# Padi2, Protein-arginine deiminase type-2 in Rattus norvegicus [P20717]

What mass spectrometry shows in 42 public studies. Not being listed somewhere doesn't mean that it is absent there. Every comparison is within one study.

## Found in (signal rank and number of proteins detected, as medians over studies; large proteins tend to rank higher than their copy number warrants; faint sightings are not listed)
trigeminal ganglion [rank 160 of 4800 (1 study)]
muscle [rank 190 of 1400 (1 study)]
spinal cord [rank 480 of 5500 (4 studies, 280 to 670)]
cerebellar white matter [rank 520 of 4900 (1 study)]
tibialis anterior muscle [rank 190 of 640 (1 study)]
submandibular gland [rank 590 of 4700 (1 study)]
plantaris muscle [rank 320 of 1100 (1 study)]
cerebellum molecular layer [rank 730 of 5100 (1 study)]
cochlea [rank 470 of 2000 (1 study)]
oligodendrocyte precursor cells [rank 680 of 3400 (1 study)]
lateral septum [rank 810 of 3800 (1 study)]
heart primordium [rank 1300 of 7200 (1 study)]
cerebrospinal fluid [rank 500 of 990 (1 study)]
skeletal muscle [rank 960 of 3400 (1 study)]
medial amygdala [rank 1200 of 4500 (1 study)]
spinal dorsal horn [rank 810 of 1700 (1 study)]
hippocampus [rank 1500 of 4800 (7 studies, 780 to 3300)]
neocortex [rank 1400 of 3300 (1 study)]
PC12 cells [rank 1500 of 3900 (1 study)]
brain [rank 1500 of 3200 (7 studies, 620 to 2400)]
frontal cortex [rank 2200 of 6700 (1 study)]
nucleus accumbens [rank 2100 of 5900 (2 studies, 1200 to 3000)]
cerebral cortex [rank 1900 of 3900 (1 study)]
primitive heart tube [rank 2800 of 7100 (1 study)]
kidney [rank 2900 of 5300 (2 studies, 1200 to 4500)]
medial prefrontal cortex [rank 2700 of 4500 (1 study)]
neurointermediate lobe of pituitary [rank 3900 of 7300 (2 studies, 3900 to 4000)]
glomerulus [rank 3700 of 6200 (1 study)]
INS-1E cells [rank 5400 of 10000 (1 study)]

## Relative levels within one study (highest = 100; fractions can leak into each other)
skeletal muscle 100, testis 9, lung 8
fractions of INS-1E cells: cytoplasm 100, whole 37

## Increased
right cerebral cortex of adult rats | MCAO with 14 days reperfusion vs sham | 2× (n=4)

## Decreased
colonic epithelial cells isolated from male Wistar Munich rats | bile acid diet (1% w/w, 10 days) vs control diet | 1.5× (n=5)
rat primary oligodendrocyte precursor cells differentiated into oligodendrocytes in culture for 72 h after siRNA electroporation | Fbxw7 siRNA knockdown vs non-targeting control siRNA | 1.6× (n=5)

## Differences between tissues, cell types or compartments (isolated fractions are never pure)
Rattus norvegicus INS-1E cells | cytoplasm vs total lysate | 2× higher (n=3)
Rattus norvegicus INS-1E cells | membrane fraction vs total lysate | quantified only in total (n=3)
Rattus norvegicus | leg muscle vs kidney | quantified only in leg muscle (n=4)